Aminopeptidase P (APP) in Plasmodium falciparum

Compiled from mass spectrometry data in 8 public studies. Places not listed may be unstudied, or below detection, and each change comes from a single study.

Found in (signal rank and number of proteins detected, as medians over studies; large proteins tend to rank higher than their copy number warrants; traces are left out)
- asexual blood stage (Plasmodium falciparum with Homo sapiens): no. 140 of 5900 (1 study)
- cultured cells: no. 160 of 3500 (3 studies, 92 to 200)
- ookinetes: no. 110 of 1400 (1 study)
- stage V gametocytes: no. 200 of 2300 (1 study)
- gametocytes: no. 390 of 3300 (2 studies, 200 to 570)

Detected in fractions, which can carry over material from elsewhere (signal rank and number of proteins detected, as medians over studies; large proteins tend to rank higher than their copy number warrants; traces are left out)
- gametocytes, 35-45% sucrose fraction: no. 330 of 1700 (1 study)
- gametocytes, 45-60% sucrose fraction: no. 350 of 1700 (1 study)
- gametocytes, 25-35% sucrose fraction: no. 380 of 1600 (1 study)